# Small molecules in untreated mouse NIH 3T3 fibroblasts, positive-mode LC-MS

Untreated NIH 3T3 mouse embryonic fibroblasts were washed with water, snap-frozen in the dish and extracted. The extracts were profiled by reversed-phase liquid chromatography and mass spectrometry in positive ion mode. These cells served as the baseline for a study of the antibiotic ceftriaxone.

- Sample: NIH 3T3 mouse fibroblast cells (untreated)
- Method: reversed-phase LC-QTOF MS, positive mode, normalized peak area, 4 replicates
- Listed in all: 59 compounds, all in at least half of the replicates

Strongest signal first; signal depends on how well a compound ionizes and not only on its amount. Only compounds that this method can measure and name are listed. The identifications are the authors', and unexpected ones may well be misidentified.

{"rank": 1, "metabolite": "Isoleucine", "detected in": "4/4"}
{"rank": 2, "metabolite": "Tyrosine", "detected in": "4/4"}
{"rank": 3, "metabolite": "Creatine", "detected in": "4/4"}
{"rank": 4, "metabolite": "Tryptophan", "detected in": "4/4"}
{"rank": 5, "metabolite": "N-Acetylserine", "detected in": "4/4"}
{"rank": 6, "metabolite": "Glycerophosphocholine", "detected in": "4/4"}
{"rank": 7, "metabolite": "Glutathione disulfide", "detected in": "4/4"}
{"rank": 8, "metabolite": "5-Aminopentanoic acid", "detected in": "4/4"}
{"rank": 9, "metabolite": "Pantothenic acid", "detected in": "4/4"}
{"rank": 10, "metabolite": "Glutamic acid", "detected in": "4/4"}
{"rank": 11, "metabolite": "Carnitine", "detected in": "3/4"}
{"rank": 12, "metabolite": "1-Methylnicotinamide", "detected in": "4/4"}
{"rank": 13, "metabolite": "Phosphocholine", "detected in": "4/4"}
{"rank": 14, "metabolite": "NAD+", "detected in": "4/4"}
{"rank": 15, "metabolite": "AMP", "detected in": "4/4"}
{"rank": 16, "metabolite": "MG 18:1", "detected in": "4/4"}
{"rank": 17, "metabolite": "Adenosine", "detected in": "3/4"}
{"rank": 18, "metabolite": "Cholesterol", "detected in": "4/4"}
{"rank": 19, "metabolite": "MG 14:0", "detected in": "4/4"}
{"rank": 20, "metabolite": "Butyrylcarnitine (tentative)", "detected in": "2/4"}
{"rank": 21, "metabolite": "Lysine", "detected in": "4/4"}
{"rank": 22, "metabolite": "Phenylalanine", "detected in": "4/4"}
{"rank": 23, "metabolite": "gamma-Glutamylcysteine", "detected in": "4/4"}
{"rank": 24, "metabolite": "Creatinine", "detected in": "4/4"}
{"rank": 25, "metabolite": "Spermidine", "detected in": "4/4"}
{"rank": 26, "metabolite": "S-Adenosylhomocysteine", "detected in": "4/4"}
{"rank": 27, "metabolite": "Arginine", "detected in": "4/4"}
{"rank": 28, "metabolite": "UDP-N-acetylgalactosamine", "detected in": "4/4"}
{"rank": 29, "metabolite": "Citric acid", "detected in": "4/4"}
{"rank": 30, "metabolite": "dGMP", "detected in": "4/4"}
{"rank": 31, "metabolite": "Kynurenine", "detected in": "4/4"}
{"rank": 32, "metabolite": "Guanine", "detected in": "4/4"}
{"rank": 33, "metabolite": "Guanosine", "detected in": "3/4"}
{"rank": 34, "metabolite": "Phosphoserine", "detected in": "3/4"}
{"rank": 35, "metabolite": "Serine", "detected in": "3/4"}
{"rank": 36, "metabolite": "Taurine", "detected in": "4/4"}
{"rank": 37, "metabolite": "Oleic acid", "detected in": "3/4"}
{"rank": 38, "metabolite": "5-Hydroxytryptophan", "detected in": "2/4"}
{"rank": 39, "metabolite": "Mannose 6-phosphate", "detected in": "2/4"}
{"rank": 40, "metabolite": "Isovalerylcarnitine (tentative)", "detected in": "4/4"}
{"rank": 41, "metabolite": "Pyridoxamine", "detected in": "4/4"}
{"rank": 42, "metabolite": "N-Acetylneuraminic acid", "detected in": "4/4"}
{"rank": 43, "metabolite": "5'-Methylthioadenosine", "detected in": "4/4"}
{"rank": 44, "metabolite": "N-Acetylleucine", "detected in": "2/4"}
{"rank": 45, "metabolite": "Prostaglandin E2", "detected in": "4/4"}
{"rank": 46, "metabolite": "Suberic acid", "detected in": "3/4"}
{"rank": 47, "metabolite": "UMP", "detected in": "4/4"}
{"rank": 48, "metabolite": "N-Acetylmethionine", "detected in": "4/4"}
{"rank": 49, "metabolite": "Elaidic acid", "detected in": "4/4"}
{"rank": 50, "metabolite": "Histidine", "detected in": "4/4"}
{"rank": 51, "metabolite": "Phosphoethanolamine", "detected in": "4/4"}
{"rank": 52, "metabolite": "CAR 14:1 (tentative)", "detected in": "4/4"}
{"rank": 53, "metabolite": "Azelaic acid", "detected in": "4/4"}
{"rank": 54, "metabolite": "Ornithine", "detected in": "4/4"}
{"rank": 55, "metabolite": "Thiamine", "detected in": "4/4"}
{"rank": 56, "metabolite": "Choline", "detected in": "4/4"}
{"rank": 57, "metabolite": "N-Acetylalanine", "detected in": "3/4"}
{"rank": 58, "metabolite": "alpha-Tocopherol", "detected in": "3/4"}
{"rank": 59, "metabolite": "Biliverdin", "detected in": "2/4"}

Isoleucine and tyrosine dominate, followed by creatine, tryptophan, N-acetylserine and glycerophosphocholine. Ionization efficiency differs greatly between compounds in positive mode, so the ranking is not a direct measure of relative amount.